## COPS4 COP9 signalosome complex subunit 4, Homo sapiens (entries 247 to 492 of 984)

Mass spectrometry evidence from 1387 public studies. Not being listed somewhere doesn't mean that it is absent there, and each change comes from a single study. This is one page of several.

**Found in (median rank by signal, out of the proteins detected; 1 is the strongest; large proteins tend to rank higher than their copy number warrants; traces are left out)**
LPS141 cells | no. 1100 of 6600 (1 study)
PL-21 cells | no. 1000 of 5700 (1 study)
SU.86.86 cells | no. 1200 of 7900 (1 study)
neural stem cells | no. 1300 of 8400 (2 studies, 1100 to 1400)
white matter | no. 830 of 3600 (3 studies, 770 to 1200)
SK-N-SH cells | no. 790 of 3300 (1 study)
Hep3B2.1-7 cells | no. 1100 of 6600 (1 study)
LNCaP-abl cells | no. 600 of 1900 (1 study)
lens | no. 410 of 880 (2 studies, 380 to 440)
COR-L24 cells | no. 1300 of 8500 (1 study)
UM-UC-3 cells | no. 900 of 4100 (2 studies, 550 to 1200)
peripheral blood leukemia cells | no. 1000 of 5600 (3 studies, 980 to 1300)
acute myeloid leukemia cells | no. 920 of 4300 (1 study)
CD3+ T cells | no. 780 of 3100 (1 study)
NALM-6 cells | no. 1300 of 8100 (1 study)
SK-MEL-28 cells | no. 1200 of 7000 (2 studies, 840 to 1500)
HCT116 cells | no. 1000 of 5300 (33 studies, middle half 900 to 1200)
AsPC-1 cells | no. 890 of 4000 (3 studies, 880 to 1300)
UT-7 cells | no. 1100 of 5900 (1 study)
BJ fibroblasts | no. 700 of 2500 (1 study)
platelets | no. 810 of 3300 (6 studies, 120 to 1400)
stem cell-derived islets | no. 970 of 4700 (1 study)
EBC-1 cells | no. 1000 of 5000 (2 studies, 960 to 1000)
GSC456 glioblastoma stem cells | no. 1200 of 7000 (1 study)
CHME3 cells | no. 870 of 3800 (1 study)
PeTa cells | no. 860 of 3700 (1 study)
medulla oblongata | no. 770 of 2900 (1 study)
KMS-34 cells | no. 970 of 4700 (1 study)
thymus | no. 790 of 3100 (1 study)
A549 cells (Homo sapiens with Human adenovirus C serotype 5) | no. 1100 of 5600 (1 study)
olfactory neuroepithelial cells | no. 770 of 2900 (1 study)
double-positive cells | no. 1100 of 5800 (1 study)
HT-1080 cells | no. 1000 of 5000 (5 studies, 760 to 1500)
enteroids | no. 1100 of 6300 (1 study)
articular chondrocytes | no. 1200 of 7200 (1 study)
NCI-H1568 cells | no. 1200 of 7200 (1 study)
BEAS-2B cells | no. 1000 of 5100 (2 studies, 840 to 1200)
A549 cells (Homo sapiens with Simian adenovirus Y25 with Severe acute respiratory syndrome coronavirus 2) | no. 1200 of 6400 (1 study)
lung microvascular endothelial cells | no. 980 of 4600 (1 study)
H4 cells | no. 1000 of 5100 (1 study)
ALL-SIL cells | no. 830 of 3300 (1 study)
MRC-5 cells (Homo sapiens with Simian adenovirus Y25 with Severe acute respiratory syndrome coronavirus 2) | no. 1100 of 5900 (1 study)
adipose tissue mast cells | no. 790 of 3000 (1 study)
BT-474 cells | no. 1100 of 5800 (4 studies, 880 to 1300)
synovial membrane | no. 1200 of 7000 (1 study)
neural stem cell spheroids | no. 750 of 2600 (1 study)
skin-derived mast cells | no. 930 of 4100 (1 study)
ovarian tumor | no. 1200 of 7300 (3 studies, 1100 to 2000)
MDA-MB-415 cells | no. 930 of 4000 (1 study)
MDA-MB-468 cells | no. 1100 of 5600 (5 studies, 810 to 1300)
HFF-1 cells | no. 1000 of 4700 (4 studies, 770 to 1300)
OE19 cells | no. 840 of 3200 (1 study)
pheochromocytoma cells | no. 880 of 3600 (1 study)
hippocampus | no. 950 of 4100 (4 studies, 660 to 1100)
urothelial tumoroids | no. 910 of 3800 (1 study)
Huh7 cells | no. 1200 of 7000 (12 studies, middle half 1100 to 1800)
OPM-2 cells | no. 1300 of 8100 (1 study)
glioblastoma stem cells | no. 860 of 3400 (1 study)
astrocytes (Homo sapiens with Severe acute respiratory syndrome coronavirus 2) | no. 1100 of 5600 (1 study)
neurons | no. 1100 of 5800 (1 study)
choroid plexus organoids | no. 1200 of 6300 (1 study)
embryoid bodies | no. 1300 of 7200 (1 study)
HaCaT cells | no. 1100 of 5800 (5 studies, 870 to 1800)
HEK293 cells | no. 1100 of 5500 (50 studies, middle half 830 to 1400)
dentate gyrus | no. 1000 of 4900 (1 study)
cardiac organoids | no. 1100 of 5200 (2 studies, 870 to 1300)
Huh7 cells (Homo sapiens with MERS coronavirus) | no. 1200 of 6900 (1 study)
teratoma | no. 870 of 3400 (1 study)
RD cells | no. 1300 of 7700 (2 studies, 1200 to 1400)
ML-2 cells | no. 1100 of 5800 (1 study)
SET-2 cells | no. 1200 of 5900 (1 study)
paraganglioma | no. 880 of 3500 (1 study)
A2780 cells | no. 1200 of 6100 (4 studies, 760 to 1300)
KCNR cells | no. 1400 of 8700 (1 study)
RPE1 cells | no. 930 of 3800 (4 studies, 720 to 970)
umbilical vein endothelial cells | no. 970 of 4100 (6 studies, 680 to 1600)
MOLT-16 cells | no. 870 of 3400 (1 study)
trophectoderm stem cells | no. 830 of 3000 (1 study)
differentiated neural progenitor cells | no. 1200 of 5900 (1 study)
P12-ICHIKAWA cells | no. 870 of 3300 (1 study)
organotypic epidermis | no. 1200 of 6700 (1 study)
cerebellum | no. 920 of 3700 (5 studies, 640 to 1300)
HEL92.1.7 cells | no. 1200 of 5800 (1 study)
OCI-AML5 cells | no. 1200 of 5900 (1 study)
intestinal epithelial cell monolayers | no. 1100 of 5500 (1 study)
melanoma | no. 1300 of 7300 (3 studies, 710 to 1600)
conventional CD4+ T cells | no. 830 of 3000 (1 study)
HSMM-C3 cells | no. 980 of 4100 (1 study)
MOLM-13 cells | no. 1100 of 4800 (4 studies, 730 to 1400)
HUVEC-CS cells | no. 1200 of 5900 (1 study)
liver sinusoidal endothelial cells | no. 1300 of 6800 (1 study)
NT2-D1 cells | no. 1100 of 4800 (1 study)
H441 cells | no. 1300 of 7600 (3 studies, 960 to 1600)
A549 cells (Homo sapiens with Influenza A virus) | no. 1300 of 7100 (4 studies, 850 to 1800)
gingival fibroblasts (Homo sapiens with Human alphaherpesvirus 1) | no. 1100 of 5200 (1 study)
SNU-423 cells | no. 1300 of 6600 (1 study)
renal proximal tubular epithelial cells | no. 1400 of 7500 (1 study)
Panc-1 cells | no. 1200 of 5600 (8 studies, middle half 1100 to 1200)
mesenchymal stem cells | no. 1100 of 4800 (4 studies, 800 to 2700)
LN-229 cells | no. 840 of 2900 (1 study)
induced regulatory T cells | no. 920 of 3500 (1 study)
myotubes | no. 780 of 2500 (3 studies, 680 to 1400)
iPS cells | no. 900 of 3400 (5 studies, 680 to 1400)
RPMI-8226 cells | no. 1200 of 6200 (2 studies, 1200 to 1300)
astrocytes | no. 990 of 4000 (3 studies, 700 to 1200)
left ventricle | no. 1100 of 5000 (5 studies, 700 to 1500)
induced pluripotent stem cells | no. 1300 of 7000 (20 studies, middle half 970 to 1500)
fibroblasts | no. 1200 of 5700 (6 studies, 760 to 2600)
activated CD4+ T cells | no. 920 of 3400 (1 study)
regulatory T cells | no. 870 of 3100 (1 study)
A431 cells | no. 1200 of 6200 (4 studies, 840 to 1400)
A-498 cells | no. 1200 of 5300 (2 studies, 1100 to 1200)
hepatic progenitor cells | no. 920 of 3400 (1 study)
SD-1 cells | no. 1200 of 5700 (1 study)
glioblastoma cells | no. 950 of 3600 (7 studies, 840 to 1400)
LS174T cells | no. 1100 of 4700 (2 studies)
SIG-M5 cells | no. 1200 of 5800 (1 study)
BT40 cells | no. 1100 of 4600 (1 study)
MDA-MB-231 cells | no. 1100 of 4500 (37 studies, middle half 920 to 1300)
AML cells | no. 1200 of 6000 (3 studies, 210 to 1500)
vertebra | no. 1200 of 5700 (1 study)
tumor pericytes | no. 1200 of 5600 (1 study)
HSB-2 cells | no. 920 of 3300 (1 study)
A549-ACE2 cells (Homo sapiens with Severe acute respiratory syndrome coronavirus 2) | no. 1200 of 5700 (3 studies, 720 to 1900)
induced neurons | no. 1200 of 5900 (5 studies, 610 to 1300)
temporal lobe | no. 980 of 3800 (1 study)
SQ20B cells | no. 910 of 3200 (1 study)
renal proximal tubular epithelial cells (Homo sapiens with BK polyomavirus) | no. 1400 of 7500 (1 study)
astrocytes (Homo sapiens with Human immunodeficiency virus 1 with Severe acute respiratory syndrome coronavirus 2) | no. 1200 of 5600 (1 study)
coronary artery endothelial cells | no. 1000 of 3900 (4 studies, 340 to 1500)
Panc 10.05 cells | no. 1200 of 5500 (1 study)
SK-OV-3 cells | no. 1100 of 4400 (4 studies, 770 to 2200)
H292 cells | no. 660 of 1700 (1 study)
C1R cells | no. 760 of 2200 (1 study)
WPMY-1 cells | no. 890 of 3100 (1 study)
pancreatic cancer cells | no. 1300 of 6300 (3 studies, 770 to 2400)
HepAD38 cells | no. 1100 of 4400 (1 study)
H1299 cells | no. 1400 of 7300 (3 studies, 690 to 1600)
A549 cells (Homo sapiens with Influenza B virus) | no. 1200 of 5300 (1 study)
HMEC-1 cells | no. 930 of 3300 (1 study)
MIA PaCa-2 cells | no. 1200 of 5200 (12 studies, middle half 1100 to 1400)
A673 cells | no. 1200 of 5900 (2 studies, 1200 to 1300)
pluripotent stem cell-derived neurons | no. 1000 of 4100 (1 study)
breast tumor | no. 1000 of 4100 (7 studies, 940 to 2900)
iPSC-derived cardiomyocyte differentiation culture | no. 1100 of 4400 (1 study)
colon cancer cells | no. 1300 of 6100 (1 study)
ERα-CALUX cells | no. 1100 of 4700 (1 study)
cerebellar cortex | no. 630 of 1500 (1 study)
A1847 cells | no. 1100 of 4400 (1 study)
DKFZ-BT40 cells | no. 1200 of 5600 (1 study)
SKM-1 cells | no. 1300 of 6000 (1 study)
HT-29 cells | no. 1400 of 7500 (5 studies, 1000 to 1900)
anterior lens capsule | no. 1200 of 5500 (1 study)
bronchial epithelial cells (Homo sapiens with Severe acute respiratory syndrome coronavirus 2) | no. 1200 of 5400 (1 study)
U2OS cells | no. 1200 of 5000 (19 studies, middle half 910 to 1300)
pelvis | no. 1200 of 5400 (1 study)
SUP-T1 cells | no. 860 of 2700 (2 studies, 640 to 1100)
T cells | no. 960 of 3300 (6 studies, 690 to 1400)
A549-ACE2 cells | no. 1200 of 5700 (3 studies, 730 to 2000)
Mast97 cells | no. 1500 of 8700 (1 study)
SK-MEL-2 cells | no. 1300 of 6600 (1 study)
iPSC-derived skeletal muscle cells | no. 570 of 1200 (1 study)
PLB-985 cells | no. 1300 of 5900 (1 study)
HFF-1 cells (Homo sapiens with Monkeypox virus) | no. 920 of 3000 (1 study)
Mono-Mac-6 cells | no. 1300 of 6000 (1 study)
pancreas | no. 1100 of 4500 (5 studies, 1000 to 2300)
SW48 cells | no. 970 of 3400 (1 study)
bronchial epithelial cells (Homo sapiens with Severe acute respiratory syndrome-related coronavirus) | no. 1200 of 5400 (1 study)
CD34+ bone marrow cells | no. 1100 of 4100 (1 study)
SK-N-BE(2)-C cells | no. 1200 of 4700 (1 study)
OVCAR-8 cells | no. 1300 of 6000 (3 studies, 870 to 1700)
DLD-1 cells | no. 1100 of 4200 (8 studies, middle half 980 to 1200)
bone marrow stromal stem cells | no. 1000 of 3700 (1 study)
SUIT-2.028 cells | no. 710 of 1700 (1 study)
Calu-3 cells (Homo sapiens with Severe acute respiratory syndrome coronavirus 2) | no. 1500 of 7400 (4 studies, 950 to 2100)
BE(2)-C cells | no. 1300 of 5400 (2 studies, 810 to 1700)
T-ALL cells | no. 1200 of 4800 (2 studies, 1000 to 1300)
mammary epithelial and breast cancer cell lines | no. 1100 of 4300 (1 study)
GP2d cells | no. 1300 of 6200 (1 study)
cortical neurons | no. 790 of 2200 (1 study)
naive B cells | no. 980 of 3300 (2 studies, 970 to 990)
OCI cells | no. 920 of 2900 (1 study)
endothelial colony forming cells | no. 1600 of 8300 (1 study)
MV4-11 cells | no. 1400 of 6300 (6 studies, 700 to 2100)
OCI-AML3 cells | no. 1100 of 4100 (3 studies)
SK-N-BE(2) cells (Homo sapiens with Human alphaherpesvirus 3) | no. 1300 of 5600 (1 study)
MM.1S cells | no. 1300 of 5600 (8 studies, middle half 1100 to 1400)
LM3 cells | no. 1300 of 5300 (1 study)
KM12C cells | no. 1400 of 6800 (1 study)
BT-549 cells | no. 1300 of 5900 (4 studies, 990 to 1500)
diffuse intrinsic pontine glioma cells | no. 880 of 2600 (1 study)
K562 cells | no. 1300 of 5900 (22 studies, middle half 830 to 1700)
trigeminal ganglion | no. 830 of 2300 (1 study)
CD4+ T cells | no. 1300 of 5200 (4 studies, 1200 to 2700)
mitral valve | no. 950 of 3000 (1 study)
SeAx cells | no. 1000 of 3500 (1 study)
pluripotent stem cells | no. 1300 of 5600 (1 study)
NT2 cells | no. 1400 of 6100 (2 studies, 1200 to 1500)
A549 cells (Homo sapiens with Severe acute respiratory syndrome coronavirus 2) | no. 1100 of 4100 (4 studies, 900 to 1900)
EA.hy926 cells | no. 1600 of 7900 (2 studies, 1500 to 1600)
THP-1 cells (Homo sapiens with Semliki Forest virus) | no. 1200 of 4900 (1 study)
right ventricle myocardium | no. 900 of 2600 (1 study)
KYSE-270 cells | no. 1600 of 8300 (1 study)
gastric cancer cell lines | no. 1500 of 7500 (1 study)
ARPE-19 cells | no. 1400 of 6600 (2 studies, 1100 to 1800)
iPSC-derived cardiac cells | no. 1500 of 6800 (1 study)
T47D cells | no. 1200 of 4300 (8 studies, middle half 1000 to 1200)
JSQ-3 cells | no. 1000 of 3300 (1 study)
A431/CCKBR cells | no. 1100 of 3500 (1 study)
granulosa cells | no. 1100 of 4000 (4 studies, 810 to 1600)
skin organoid epidermis | no. 1500 of 7100 (1 study)
HCCLM3 cells | no. 1400 of 5800 (1 study)
A549 cells | no. 1400 of 6200 (29 studies, middle half 1100 to 1800)
dermal microvascular endothelial cells | no. 1500 of 6700 (2 studies, 920 to 2000)
bone marrow mesenchymal stromal cells | no. 1200 of 4800 (2 studies, 1100 to 1400)
HMC3 cells | no. 1600 of 8100 (2 studies, 1000 to 2200)
A375R cells | no. 1300 of 5600 (1 study)
brainstem | no. 1100 of 4000 (1 study)
MM6 cells | no. 1400 of 5900 (1 study)
LP-1 cells | no. 1600 of 8100 (1 study)
peripheral blood AML blasts | no. 1300 of 5500 (1 study)
intervertebral disc | no. 660 of 1400 (1 study)
AC16 cells | no. 1400 of 6500 (2 studies, 1100 to 1800)
dermal fibroblasts | no. 1300 of 5300 (10 studies, middle half 1000 to 1800)
nasal epithelium ALI culture | no. 1200 of 4300 (1 study)
pancreatic tumor | no. 1300 of 5100 (4 studies, 1100 to 1300)
BeWo b30 cells | no. 1100 of 4000 (1 study)
THP-1 cells | no. 1200 of 4600 (18 studies, middle half 1100 to 1300)
breast | no. 1200 of 4200 (4 studies, 890 to 1500)
skull | no. 1200 of 4200 (2 studies)
NCI-H929 cells | no. 1700 of 8500 (1 study)
KM12 cells | no. 1300 of 5500 (2 studies, 920 to 1800)
glomerulus | no. 980 of 2900 (2 studies, 950 to 1000)
DU145 cells | no. 1400 of 6200 (2 studies, 1100 to 1700)
nasal epithelium ALI culture (Homo sapiens with Severe acute respiratory syndrome coronavirus 2) | no. 1200 of 4300 (1 study)
NCI-H23 cells | no. 1300 of 5400 (2 studies, 790 to 1900)
monocytes (Homo sapiens with Zika virus) | no. 970 of 2800 (1 study)
mural thrombus | no. 760 of 1700 (1 study)
Huh7 xenograft tumor (Homo sapiens with Mus musculus) | no. 1200 of 4400 (1 study)
retina | no. 1200 of 4100 (2 studies, 1100 to 1200)
amygdala | no. 760 of 1700 (1 study)
aortic endothelial cells | no. 1400 of 6100 (2 studies, 1200 to 1700)
A375 cells | no. 1400 of 5600 (14 studies, middle half 1200 to 1500)
iPSC-derived cardiomyocytes | no. 1200 of 4600 (8 studies, middle half 900 to 1400)
hepatic stellate cells | no. 1500 of 6400 (1 study)
451Lu cells | no. 1200 of 4000 (1 study)